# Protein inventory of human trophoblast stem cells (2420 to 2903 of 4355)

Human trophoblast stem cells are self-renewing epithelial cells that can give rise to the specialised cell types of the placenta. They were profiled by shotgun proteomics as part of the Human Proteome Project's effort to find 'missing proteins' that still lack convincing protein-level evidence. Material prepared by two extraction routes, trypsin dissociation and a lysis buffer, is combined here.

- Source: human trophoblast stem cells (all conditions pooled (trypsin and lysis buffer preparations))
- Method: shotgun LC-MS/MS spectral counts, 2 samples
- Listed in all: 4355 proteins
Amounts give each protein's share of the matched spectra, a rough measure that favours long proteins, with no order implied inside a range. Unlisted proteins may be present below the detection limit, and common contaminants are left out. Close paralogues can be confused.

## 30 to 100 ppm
gene	name
AASDHPPT	L-aminoadipate-semialdehyde dehydrogenase-phosphopantetheinyl transferase
ABCB7	Iron-sulfur clusters transporter ABCB7, mitochondrial
ABCD1	ATP-binding cassette sub-family D member 1
ABCF3	ATP-binding cassette sub-family F member 3
ABHD6	Monoacylglycerol lipase ABHD6
ACADSB	Short/branched chain specific acyl-CoA dehydrogenase, mitochondrial
ACAP2	Arf-GAP with coiled-coil, ANK repeat and PH domain-containing protein 2
ADAM17	Disintegrin and metalloproteinase domain-containing protein 17
ADGRE5	Adhesion G protein-coupled receptor E5
ADGRL3	Adhesion G protein-coupled receptor L3
ADISSP	Adipose-secreted signaling protein
ADPGK	ADP-dependent glucokinase
AGK	Acylglycerol kinase, mitochondrial
AIF1L	Allograft inflammatory factor 1-like
AJUBA	LIM domain-containing protein ajuba
AKAP8	A-kinase anchor protein 8
ALAD	Delta-aminolevulinic acid dehydratase
AMPD3	AMP deaminase 3
ANK3	Ankyrin-3
ANKMY2	Ankyrin repeat and MYND domain-containing protein 2
ANKRD13A	Ankyrin repeat domain-containing protein 13A
ANKRD2	Ankyrin repeat domain-containing protein 2
AP1M1	AP-1 complex subunit mu-1
APOE	Apolipoprotein E
APTX	Aprataxin
ARF6	ADP-ribosylation factor 6
ARFGAP3	ADP-ribosylation factor GTPase-activating protein 3
ARG2	Arginase-2, mitochondrial
ARHGAP21	Rho GTPase-activating protein 21
ARID3B	AT-rich interactive domain-containing protein 3B
ARL1	ADP-ribosylation factor-like protein 1
ARL6IP4	ADP-ribosylation factor-like protein 6-interacting protein 4
ARL6IP5	PRA1 family protein 3
ARMC6	Armadillo repeat-containing protein 6
ASAP1	Arf-GAP with SH3 domain, ANK repeat and PH domain-containing protein 1
ATG3	Ubiquitin-like-conjugating enzyme ATG3
ATL2	Atlastin-2
ATP2C1	Calcium-transporting ATPase type 2C member 1
ATP5MK	ATP synthase F(0) complex subunit k, mitochondrial
ATP6V1D	V-type proton ATPase subunit D
ATRX	Transcriptional regulator ATRX
ATXN3	Ataxin-3
B4GALT1	Beta-1,4-galactosyltransferase 1
BCAS3	BCAS3 microtubule associated cell migration factor
BMS1	Ribosome biogenesis protein BMS1 homolog
BNIP1	Vesicle transport protein SEC20
BOD1L1	Biorientation of chromosomes in cell division protein 1-like 1
BPHL	Serine hydrolase BPHL
BRD2	Bromodomain-containing protein 2
BTAF1	TATA-binding protein-associated factor 172
C11orf54	Ester hydrolase C11orf54
C1GALT1	Glycoprotein-N-acetylgalactosamine 3-beta-galactosyltransferase 1
CAMK2D	Calcium/calmodulin-dependent protein kinase type II subunit delta
CASP6	Caspase-6
CC2D1A	Coiled-coil and C2 domain-containing protein 1A
CCDC43	Coiled-coil domain-containing protein 43
CCDC51	Mitochondrial potassium channel
CCDC9	Coiled-coil domain-containing protein 9
CCN1	CCN family member 1
CCNB1	G2/mitotic-specific cyclin-B1
CD44	CD44 antigen
CD63	CD63 antigen
CD99	CD99 antigen
CDC123	Translation initiation factor eIF2 assembly protein
CDC42EP4	Cdc42 effector protein 4
CDKN2A	Cyclin-dependent kinase inhibitor 2A
CEP43	Centrosomal protein 43
CERT1	Ceramide transfer protein
CHD1	Chromodomain-helicase-DNA-binding protein 1
CHD2	Chromodomain-helicase-DNA-binding protein 2
CHMP4A	Charged multivesicular body protein 4a
CHMP5	Charged multivesicular body protein 5
CLTB	Clathrin light chain B
COG1	Conserved oligomeric Golgi complex subunit 1
COMMD10	COMM domain-containing protein 10
COMMD3	COMM domain-containing protein 3
COMMD4	COMM domain-containing protein 4
COMMD6	COMM domain-containing protein 6
COPS7B	COP9 signalosome complex subunit 7b
COPS8	COP9 signalosome complex subunit 8
COX20	Cytochrome c oxidase assembly protein COX20, mitochondrial
CPNE1	Copine-1
CPSF3	Cleavage and polyadenylation specificity factor subunit 3
CREB1	Cyclic AMP-responsive element-binding protein 1
CRLF3	Cytokine receptor-like factor 3
CRNKL1	Crooked neck-like protein 1
CSTF1	Cleavage stimulation factor subunit 1
CTBP1	C-terminal-binding protein 1
CTPS2	CTP synthase 2
CUSTOS	Protein CUSTOS
CWF19L1	CWF19-like protein 1
CYFIP2	Cytoplasmic FMR1-interacting protein 2
CYP51A1	Lanosterol 14-alpha demethylase
DAD1	Dolichyl-diphosphooligosaccharide--protein glycosyltransferase subunit DAD1
DCP1A	mRNA-decapping enzyme 1A
DCTD	Deoxycytidylate deaminase
DCTN3	Dynactin subunit 3
DDRGK1	DDRGK domain-containing protein 1
DDX47	Probable ATP-dependent RNA helicase DDX47
DHX16	Pre-mRNA-splicing factor ATP-dependent RNA helicase DHX16
DHX38	Pre-mRNA-splicing factor ATP-dependent RNA helicase PRP16
DHX57	Putative ATP-dependent RNA helicase DHX57
DLGAP5	Disks large-associated protein 5
DMD	Dystrophin
DNAAF5	Dynein axonemal assembly factor 5
DNAJB6	DnaJ homolog subfamily B member 6
DNAJC21	DnaJ homolog subfamily C member 21
DNAJC5	DnaJ homolog subfamily C member 5
DNM1	Dynamin-1
DNPEP	Aspartyl aminopeptidase
DPM1	Dolichol-phosphate mannosyltransferase subunit 1
DPP9	Dipeptidyl peptidase 9
DPYSL3	Dihydropyrimidinase-related protein 3
DPYSL5	Dihydropyrimidinase-related protein 5
DRG2	Developmentally-regulated GTP-binding protein 2
DYNLT1	Dynein light chain Tctex-type 1
ECI1	Enoyl-CoA delta isomerase 1, mitochondrial
EFR3A	Protein EFR3 homolog A
EIF2B1	Translation initiation factor eIF2B subunit alpha
EIF2D	Eukaryotic translation initiation factor 2D
EIF4A2	Eukaryotic initiation factor 4A-II
EIF4EBP1	Eukaryotic translation initiation factor 4E-binding protein 1
EIPR1	EARP and GARP complex-interacting protein 1
ELMOD2	ELMO domain-containing protein 2
ELOB	Elongin-B
EMC3	ER membrane protein complex subunit 3
EMC7	Endoplasmic reticulum membrane protein complex subunit 7
EPN2	Epsin-2
ERGIC2	Endoplasmic reticulum-Golgi intermediate compartment protein 2
ERI1	3'-5' exoribonuclease 1
ERLEC1	Endoplasmic reticulum lectin 1
ERVH48-1	Suppressyn
ESF1	ESF1 homolog
EXOSC9	Exosome complex component RRP45
FADS1	Acyl-CoA (8-3)-desaturase
FAM169A	Soluble lamin-associated protein of 75 kDa
FAM177A1	Protein FAM177A1
FAM98A	Protein FAM98A
FASTKD2	FAST kinase domain-containing protein 2, mitochondrial
FAU	Ubiquitin-like FUBI-ribosomal protein eS30 fusion protein
FBL	rRNA 2'-O-methyltransferase fibrillarin
FBLIM1	Filamin-binding LIM protein 1
FBXO3	F-box only protein 3
FKBP9	Peptidyl-prolyl cis-trans isomerase FKBP9
FMR1	Fragile X messenger ribonucleoprotein 1
FN3KRP	Ketosamine-3-kinase
FNTA	Protein farnesyltransferase/geranylgeranyltransferase type-1 subunit alpha
FOLR1	Folate receptor alpha
FRG1	Protein FRG1
GAB1	GRB2-associated-binding protein 1
GABARAPL2	Gamma-aminobutyric acid receptor-associated protein-like 2
GADD45GIP1	Large ribosomal subunit protein mL64
GALNT1	Polypeptide N-acetylgalactosaminyltransferase 1
GBA1	Lysosomal acid glucosylceramidase
GBP2	Guanylate-binding protein 2
GCLM	Glutamate--cysteine ligase regulatory subunit
GDPD3	Lysophospholipase D GDPD3
GEMIN4	Gem-associated protein 4
GINS3	DNA replication complex GINS protein PSF3
GLA	Alpha-galactosidase A
GLUL	Glutamine synthetase
GLYR1	Cytokine-like nuclear factor N-PAC
GM2A	Ganglioside GM2 activator
GMDS	GDP-mannose 4,6 dehydratase
GMPPA	Mannose-1-phosphate guanylyltransferase regulatory subunit alpha
GMPPB	Mannose-1-phosphate guanylyltransferase catalytic subunit beta
GNA11	Guanine nucleotide-binding protein subunit alpha-11
GNG10	Guanine nucleotide-binding protein G(I)/G(S)/G(O) subunit gamma-10
GNPNAT1	Glucosamine 6-phosphate N-acetyltransferase
GOLM1	Golgi membrane protein 1
GOLM2	Protein GOLM2
GOSR2	Golgi SNAP receptor complex member 2
GPKOW	G-patch domain and KOW motifs-containing protein
GPRC5C	G-protein coupled receptor family C group 5 member C
GRHL1	Grainyhead-like protein 1 homolog
GSDME	Gasdermin-E
GTF2B	Transcription initiation factor IIB
GTF2F2	General transcription factor IIF subunit 2
GTF3C1	General transcription factor 3C polypeptide 1
H2AC20	Histone H2A type 2-C
H2AC21	Histone H2A type 2-B
H3-3A	Histone H3.3
HDHD5	Haloacid dehalogenase-like hydrolase domain-containing 5
HEATR3	HEAT repeat-containing protein 3
HEBP1	Heme-binding protein 1
HEXIM1	Protein HEXIM1
HID1	Protein HID1
HIKESHI	Protein Hikeshi
HMMR	Hyaluronan mediated motility receptor
HPGD	15-hydroxyprostaglandin dehydrogenase [NAD(+)]
HRAS	GTPase HRas
HS1BP3	HCLS1-binding protein 3
HSPB8	Heat shock protein beta-8
HTT	Huntingtin
IDH3B	Isocitrate dehydrogenase [NAD] subunit beta, mitochondrial
IDH3G	Isocitrate dehydrogenase [NAD] subunit gamma, mitochondrial
IKBIP	Inhibitor of nuclear factor kappa-B kinase-interacting protein
IKBKG	NF-kappa-B essential modulator
ILVBL	2-hydroxyacyl-CoA lyase 2
IMPDH1	Inosine-5'-monophosphate dehydrogenase 1
INPPL1	Phosphatidylinositol 3,4,5-trisphosphate 5-phosphatase 2
INTS3	Integrator complex subunit 3
ITM2B	Integral membrane protein 2B
IVD	Isovaleryl-CoA dehydrogenase, mitochondrial
JAM3	Junctional adhesion molecule C
JMJD6	Bifunctional arginine demethylase and lysyl-hydroxylase JMJD6
JPH2	Junctophilin-2
KCTD12	BTB/POZ domain-containing protein KCTD12
KIDINS220	Kinase D-interacting substrate of 220 kDa
KIF1B	Kinesin-like protein KIF1B
KIF21A	Kinesin-like protein KIF21A
KIF3A	Kinesin-like protein KIF3A
KIFBP	KIF-binding protein
KIFC1	Kinesin-like protein KIFC1
KSR1	Kinase suppressor of Ras 1
LACTB	Serine beta-lactamase-like protein LACTB, mitochondrial
LGALS8	Galectin-8
LIMS1	LIM and senescent cell antigen-like-containing domain protein 1
LSM4	U6 snRNA-associated Sm-like protein LSm4
LYAR	Cell growth-regulating nucleolar protein
LYPLA1	Acyl-protein thioesterase 1
LYRM7	Complex III assembly factor LYRM7
M6PR	Cation-dependent mannose-6-phosphate receptor
MAGED1	Melanoma-associated antigen D1
MAK16	Protein MAK16 homolog
MAN1B1	Endoplasmic reticulum mannosyl-oligosaccharide 1,2-alpha-mannosidase
MANBA	Beta-mannosidase
MANF	Mesencephalic astrocyte-derived neurotrophic factor
MAP7	Ensconsin
MAT2B	Methionine adenosyltransferase 2 subunit beta
MCFD2	Multiple coagulation factor deficiency protein 2
MCU	Calcium uniporter protein, mitochondrial
MECR	Enoyl-[acyl-carrier-protein] reductase, mitochondrial
MFAP1	Microfibrillar-associated protein 1
MIPEP	Mitochondrial intermediate peptidase
MOB1B	MOB kinase activator 1B
MON2	Protein MON2 homolog
MRPL1	Large ribosomal subunit protein uL1m
MRPL11	Large ribosomal subunit protein uL11m
MRPL14	Large ribosomal subunit protein uL14m
MRPL23	Large ribosomal subunit protein uL23m
MRPL24	Large ribosomal subunit protein uL24m
MRPL37	Large ribosomal subunit protein mL37
MRPL4	Large ribosomal subunit protein uL4m
MRPL42	Large ribosomal subunit protein mL42
MRPL44	Large ribosomal subunit protein mL44
MRPL45	Large ribosomal subunit protein mL45
MRPL46	Large ribosomal subunit protein mL46
MRPL49	Large ribosomal subunit protein mL49
MRPL58	Large ribosomal subunit protein mL62
MRPS25	Small ribosomal subunit protein mS25
MRPS34	Small ribosomal subunit protein mS34
MRPS5	Small ribosomal subunit protein uS5m
MRRF	Ribosome-recycling factor, mitochondrial
MTCH2	Mitochondrial carrier homolog 2
MTFR1L	Mitochondrial fission regulator 1-like
MTX2	Metaxin-2
MVB12A	Multivesicular body subunit 12A
MXRA8	Matrix remodeling-associated protein 8
MYCBP	c-Myc-binding protein
MYO9B	Unconventional myosin-IXb
NAA25	N-alpha-acetyltransferase 25, NatB auxiliary subunit
NAA30	N-alpha-acetyltransferase 30
NAA35	N-alpha-acetyltransferase 35, NatC auxiliary subunit
NAXE	NAD(P)H-hydrate epimerase
NCDN	Neurochondrin
NDRG1	Protein NDRG1
NDRG3	Protein NDRG3
NDUFA13	NADH dehydrogenase [ubiquinone] 1 alpha subcomplex subunit 13
NDUFA4	Cytochrome c oxidase subunit NDUFA4
NDUFA8	NADH dehydrogenase [ubiquinone] 1 alpha subcomplex subunit 8
NDUFAF4	NADH dehydrogenase [ubiquinone] 1 alpha subcomplex assembly factor 4
NDUFB11	NADH dehydrogenase [ubiquinone] 1 beta subcomplex subunit 11, mitochondrial
NDUFS4	NADH dehydrogenase [ubiquinone] iron-sulfur protein 4, mitochondrial
NDUFS7	NADH dehydrogenase [ubiquinone] iron-sulfur protein 7, mitochondrial
NFU1	NFU1 iron-sulfur cluster scaffold homolog, mitochondrial
NGDN	Neuroguidin
NHLRC2	NHL repeat-containing protein 2
NHP2	H/ACA ribonucleoprotein complex subunit 2
NOC4L	Nucleolar complex protein 4 homolog
NOL11	Nucleolar protein 11
NOP14	Nucleolar protein 14
NOP16	Nucleolar protein 16
NTMT1	N-terminal Xaa-Pro-Lys N-methyltransferase 1
NUDT1	Oxidized purine nucleoside triphosphate hydrolase
NUP188	Nucleoporin NUP188
NUP88	Nuclear pore complex protein Nup88
NVL	Nuclear valosin-containing protein-like
OCC1	Overexpressed in colon carcinoma 1 protein
ORC2	Origin recognition complex subunit 2
ORC4	Origin recognition complex subunit 4
OSBPL11	Oxysterol-binding protein-related protein 11
P3H2	Prolyl 3-hydroxylase 2
PALS1	Protein PALS1
PBRM1	Protein polybromo-1
PDCL3	Phosducin-like protein 3
PELO	Protein pelota homolog
PFDN1	Prefoldin subunit 1
PFKFB4	6-phosphofructo-2-kinase/fructose-2,6-bisphosphatase 4
PHF5A	PHD finger-like domain-containing protein 5A
PIGS	GPI-anchor transamidase component PIGS
PIH1D1	PIH1 domain-containing protein 1
PIN4	Peptidyl-prolyl cis-trans isomerase NIMA-interacting 4
PITHD1	PITH domain-containing protein 1
PLEKHF1	Pleckstrin homology domain-containing family F member 1
PML	Protein PML
PNO1	RNA-binding protein PNO1
PON2	Serum paraoxonase/arylesterase 2
POU2F1	POU domain, class 2, transcription factor 1
PPIF	Peptidyl-prolyl cis-trans isomerase F, mitochondrial
PPIL4	Peptidyl-prolyl cis-trans isomerase-like 4
PPP1CC	Serine/threonine-protein phosphatase PP1-gamma catalytic subunit
PPP1R8	Nuclear inhibitor of protein phosphatase 1
PPP2R5A	Serine/threonine-protein phosphatase 2A 56 kDa regulatory subunit alpha isoform
PRCC	Proline-rich protein PRCC
PRKAG1	5'-AMP-activated protein kinase subunit gamma-1
PRP4K	Serine/threonine-protein kinase PRP4 homolog
PRRC2B	Protein PRRC2B
PRXL2A	Peroxiredoxin-like 2A
PTER	N-acetyltaurine hydrolase
PTGES2	Prostaglandin E synthase 2
PTP4A1	Protein tyrosine phosphatase type IVA 1
PUM3	Pumilio homolog 3
PURA	Transcriptional activator protein Pur-alpha
PUS1	Pseudouridylate synthase 1 homolog
PWP1	Periodic tryptophan protein 1 homolog
QRICH1	Transcriptional regulator QRICH1
RAB23	Ras-related protein Rab-23
RAB25	Ras-related protein Rab-25
RAB3B	Ras-related protein Rab-3B
RABGAP1L	Rab GTPase-activating protein 1-like
RACGAP1	Rac GTPase-activating protein 1
RASAL2	Ras GTPase-activating protein nGAP
RBBP6	E3 ubiquitin-protein ligase RBBP6
RBM19	Probable RNA-binding protein 19
RBM4B	RNA-binding protein 4B
RBM7	RNA-binding protein 7
RBPMS	RNA-binding protein with multiple splicing
RELL1	RELT-like protein 1
RFC2	Replication factor C subunit 2
RIGI	Antiviral innate immune response receptor RIG-I
RILPL1	RILP-like protein 1
RIPK2	Receptor-interacting serine/threonine-protein kinase 2
RMDN1	Regulator of microtubule dynamics protein 1
RMDN3	Regulator of microtubule dynamics protein 3
RNF114	E3 ubiquitin-protein ligase RNF114
RNMT	mRNA cap guanine-N(7) methyltransferase
RPL26L1	Ribosomal protein uL24-like
RPL34	Large ribosomal subunit protein eL34
RPL35A	Large ribosomal subunit protein eL33
RPS23	Small ribosomal subunit protein uS12
RRM2B	Ribonucleoside-diphosphate reductase subunit M2 B
RRP7A	Ribosomal RNA-processing protein 7 homolog A
RRS1	Ribosome biogenesis regulatory protein homolog
RSRC2	Arginine/serine-rich coiled-coil protein 2
RTCA	RNA 3'-terminal phosphate cyclase
RUFY1	RUN and FYVE domain-containing protein 1
RYBP	RING1 and YY1-binding protein
S100A13	Protein S100-A13
S100P	Protein S100-P
SAAL1	Protein SAAL1
SAFB2	Scaffold attachment factor B2
SARS2	Serine--tRNA ligase, mitochondrial
SCAF11	Protein SCAF11
SCAMP1	Secretory carrier-associated membrane protein 1
SCAMP2	Secretory carrier-associated membrane protein 2
SCAMP3	Secretory carrier-associated membrane protein 3
SDF2L1	Stromal cell-derived factor 2-like protein 1
SEC24B	Protein transport protein Sec24B
SEC61G	Protein transport protein Sec61 subunit gamma
SEC62	Translocation protein SEC62
SELENOO	Protein adenylyltransferase SelO, mitochondrial
SERPINE1	Plasminogen activator inhibitor 1
SGPL1	Sphingosine-1-phosphate lyase 1
SHPK	Sedoheptulokinase
SIGLEC6	Sialic acid-binding Ig-like lectin 6
SIL1	Nucleotide exchange factor SIL1
SLC19A3	Thiamine transporter 2
SLC1A3	Excitatory amino acid transporter 1
SLC25A10	Mitochondrial dicarboxylate carrier
SLC27A4	Long-chain fatty acid transport protein 4
SLC30A1	Proton-coupled zinc antiporter SLC30A1
SLC39A10	Zinc transporter ZIP10
SLMAP	Sarcolemmal membrane-associated protein
SMAP1	Stromal membrane-associated protein 1
SMPD4	Sphingomyelin phosphodiesterase 4
SMPDL3A	Cyclic GMP-AMP phosphodiesterase SMPDL3A
SNF8	Vacuolar-sorting protein SNF8
SNRPB2	U2 small nuclear ribonucleoprotein B''
SNRPF	Small nuclear ribonucleoprotein F
SNRPN	Small nuclear ribonucleoprotein-associated protein N
SOAT1	Sterol O-acyltransferase 1
SOWAHC	Ankyrin repeat domain-containing protein SOWAHC
SP6	Transcription factor Sp6
SPART	Spartin
SPG21	Maspardin
SPINT1	Kunitz-type protease inhibitor 1
SPINT2	Kunitz-type protease inhibitor 2
SRPK2	SRSF protein kinase 2
SRPRA	Signal recognition particle receptor subunit alpha
STAG2	Cohesin subunit SA-2
STAMBP	STAM-binding protein
STRN4	Striatin-4
STX18	Syntaxin-18
SUPV3L1	ATP-dependent RNA helicase SUPV3L1, mitochondrial
TARBP2	RISC-loading complex subunit TARBP2
TBL2	Transducin beta-like protein 2
TDRP	Testis development-related protein
TFAP2A	Transcription factor AP-2-alpha
TFCP2	Alpha-globin transcription factor CP2
TFIP11	Tuftelin-interacting protein 11
TGOLN2	Trans-Golgi network integral membrane protein 2
THOC5	THO complex subunit 5
THOC7	THO complex subunit 7
TJP3	Tight junction protein ZO-3
TLE1	Transducin-like enhancer protein 1
TLE3	Transducin-like enhancer protein 3
TM9SF4	Transmembrane 9 superfamily member 4
TMCO1	Calcium load-activated calcium channel
TMED5	Transmembrane emp24 domain-containing protein 5
TMED7	Transmembrane emp24 domain-containing protein 7
TMEM106B	Transmembrane protein 106B
TMEM109	Voltage-gated monoatomic cation channel TMEM109
TMEM87A	Transmembrane protein 87A
TMEM87B	Transmembrane protein 87B
TMX2	Thioredoxin-related transmembrane protein 2
TOLLIP	Toll-interacting protein
TOM1	Target of Myb1 membrane trafficking protein
TOP2B	DNA topoisomerase 2-beta
TOR1B	Torsin-1B
TP53BP2	Apoptosis-stimulating of p53 protein 2
TP53I11	Tumor protein p53-inducible protein 11
TPBG	Trophoblast glycoprotein
TPPP3	Tubulin polymerization-promoting protein family member 3
TRABD	TraB domain-containing protein
TRAPPC3	Trafficking protein particle complex subunit 3
TRAPPC4	Trafficking protein particle complex subunit 4
TRIM24	Transcription intermediary factor 1-alpha
TRIM71	E3 ubiquitin-protein ligase TRIM71
TRMT112	Multifunctional methyltransferase subunit TRM112-like protein
TRMT6	tRNA (adenine(58)-N(1))-methyltransferase non-catalytic subunit TRM6
TST	Thiosulfate sulfurtransferase
TTC9C	Tetratricopeptide repeat protein 9C
TUBGCP3	Gamma-tubulin complex component 3
TYMP	Thymidine phosphorylase
TYMS	Thymidylate synthase
UAP1	UDP-N-acetylhexosamine pyrophosphorylase
UBA5	Ubiquitin-like modifier-activating enzyme 5
UBAC2	Ubiquitin-associated domain-containing protein 2
UBE2A	Ubiquitin-conjugating enzyme E2 A
UBE2H	Ubiquitin-conjugating enzyme E2 H
UBE2I	SUMO-conjugating enzyme UBC9
UBE2Q1	Ubiquitin-conjugating enzyme E2 Q1
UBE4A	Ubiquitin conjugation factor E4 A
UBLCP1	Ubiquitin-like domain-containing CTD phosphatase 1
USP25	Ubiquitin carboxyl-terminal hydrolase 25
USP8	Ubiquitin carboxyl-terminal hydrolase 8
UTP3	Something about silencing protein 10
UTP6	U3 small nucleolar RNA-associated protein 6 homolog
VPS13C	Intermembrane lipid transfer protein VPS13C
VPS45	Vacuolar protein sorting-associated protein 45
VTI1B	Vesicle transport through interaction with t-SNAREs homolog 1B
VWA1	von Willebrand factor A domain-containing protein 1
WASF2	Actin-binding protein WASF2
WASHC4	WASH complex subunit 4
WDFY1	WD repeat and FYVE domain-containing protein 1
WDHD1	WD repeat and HMG-box DNA-binding protein 1
WDR11	WD repeat-containing protein 11
WDR12	Ribosome biogenesis protein WDR12
WDR3	WD repeat-containing protein 3
WDR46	WD repeat-containing protein 46
WNK1	Serine/threonine-protein kinase WNK1
WTAP	Pre-mRNA-splicing regulator WTAP
XAB2	Pre-mRNA-splicing factor SYF1
XPOT	Exportin-T
XPR1	Solute carrier family 53 member 1
XRCC1	DNA repair protein XRCC1
ZC3H11A	Zinc finger CCCH domain-containing protein 11A
ZC3H14	Zinc finger CCCH domain-containing protein 14
ZC3H18	Zinc finger CCCH domain-containing protein 18
ZFAND6	AN1-type zinc finger protein 6
ZMPSTE24	CAAX prenyl protease 1 homolog
ZNF185	Zinc finger protein 185
ZZEF1	Zinc finger ZZ-type and EF-hand domain-containing protein 1